Title: HRD1, ERAD-associated E3 ubiquitin-protein ligase HRD1, Saccharomyces cerevisiae [Q08109]

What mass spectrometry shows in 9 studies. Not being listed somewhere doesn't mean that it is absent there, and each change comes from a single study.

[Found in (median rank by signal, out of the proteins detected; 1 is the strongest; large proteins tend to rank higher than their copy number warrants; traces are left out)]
cultured cells; rank 2500 of 4400 (2 studies, 1900 to 3100)

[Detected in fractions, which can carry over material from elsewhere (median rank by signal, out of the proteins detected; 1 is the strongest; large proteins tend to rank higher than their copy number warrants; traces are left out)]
cultured cells, ER membranes, Rtn1 immunoisolation; rank 400 of 1600 (1 study)
cultured cells, ER membranes, Elo3 immunoisolation; rank 460 of 2100 (1 study)

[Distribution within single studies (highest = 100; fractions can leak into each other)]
fractions of cultured cells: ER membranes, Rtn1 immunoisolation 100, carbonate-washed membranes 14, crude membranes 6, whole 2

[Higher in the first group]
oleate vs glucose as carbon source — whole cells of Saccharomyces cerevisiae strain BY4741 — 1.8× (n=4)

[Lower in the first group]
nitrogen limitation (C/N 50) vs carbon limitation — Saccharomyces cerevisiae chemostat cultures at dilution rate 0.2 per hour — 1.5× (n=2)
2 h recovery vs YPE growth, wild type — Saccharomyces cerevisiae cells — 1.6× (n=3)
desiccated and rehydrated soluble fraction vs total lysate — clarified lysate of Saccharomyces cerevisiae BY4742 cells from log-phase culture — quantified only in total lysate (n=3)

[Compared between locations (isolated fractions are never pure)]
Elo3-isolated ER membranes vs whole cell lysate — Saccharomyces cerevisiae cells expressing Elo3 bait grown in SCD complete medium — 27× higher (n=3)
Rtn1-isolated ER membranes vs whole cell lysate — Saccharomyces cerevisiae cells expressing Rtn1 bait grown in SCD complete medium — 25× higher (n=3)

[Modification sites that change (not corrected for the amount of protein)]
S453 phosphorylation (Q08109): nitrogen starvation vs exponential growth, wild type — Saccharomyces cerevisiae wild-type cells grown in synthetic dextrose complete medium — 1.8× higher (n=6)
S475 phosphorylation (Q08109): starvation vs exponential growth — Saccharomyces cerevisiae BY4741 cells — 2.6× lower (n=2)
S478 phosphorylation (Q08109): starvation vs exponential growth — Saccharomyces cerevisiae BY4741 cells — 4.1× higher (n=2)